# HNRNPM (Heterogeneous nuclear ribonucleoprotein M) in Macaca mulatta

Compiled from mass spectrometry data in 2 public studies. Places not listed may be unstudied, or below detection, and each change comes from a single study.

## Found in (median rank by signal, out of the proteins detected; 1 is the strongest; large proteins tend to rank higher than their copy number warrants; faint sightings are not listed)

• thymus; no. 140 of 6800 (1 study)
• spleen; no. 230 of 6400 (1 study)
• pituitary gland; no. 250 of 7200 (1 study)
• fallopian tube; no. 240 of 6400 (1 study)
• ovary; no. 220 of 4400 (1 study)
• adrenal gland; no. 330 of 7100 (1 study)
• uterus; no. 290 of 4800 (1 study)
• duodenum; no. 420 of 5900 (1 study)
• cecum; no. 450 of 6500 (1 study)
• lung; no. 440 of 6200 (1 study)
• stomach; no. 500 of 6600 (1 study)
• thyroid gland; no. 470 of 5000 (1 study)
• ileocecum; no. 530 of 5300 (1 study)
• kidney; no. 670 of 5900 (1 study)
• pancreas; no. 700 of 5300 (1 study)
• facial skin; no. 620 of 3400 (1 study)
• liver; no. 750 of 4900 (1 study)
• supramarginal gyrus; no. 920 of 6200 (1 study)
• aortic arch; no. 840 of 4800 (1 study)
• superior temporal gyrus; no. 970 of 6000 (1 study)
• frontal pole; no. 990 of 6000 (1 study)
• carotid artery; no. 900 of 4500 (1 study)
• hippocampus; no. 1100 of 5800 (1 study)
• primary visual cortex; no. 700 of 1200 (1 study)
• femoral vein; no. 1200 of 3300 (1 study)
• femoral artery; no. 1300 of 3500 (1 study)
• heart; no. 1300 of 3300 (1 study)
• entorhinal cortex; no. 840 of 1300 (1 study)
• skeletal muscle; no. 1300 of 2000 (1 study)